DHCR24 – 24-dehydrocholesterol reductase, Bos taurus [A6QR14]

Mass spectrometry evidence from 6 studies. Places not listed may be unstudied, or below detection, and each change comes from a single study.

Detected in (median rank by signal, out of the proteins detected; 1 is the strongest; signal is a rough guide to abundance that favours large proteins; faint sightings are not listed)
- cumulus cells — #240 of 2100 (1 study)
- corpus luteum — #220 of 1700 (1 study)
- granulosa cells — #1000 of 4100 (1 study)
- myoblasts — #1900 of 4800 (1 study)
- 4-6 cell embryo — #1100 of 1600 (1 study)
- testis — #1900 of 4400 (1 study)

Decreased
- estrous cycle day >18 vs day 13-17 (regression) — corpus luteum of German Fleckvieh dairy cows — 2.7-fold (n=8)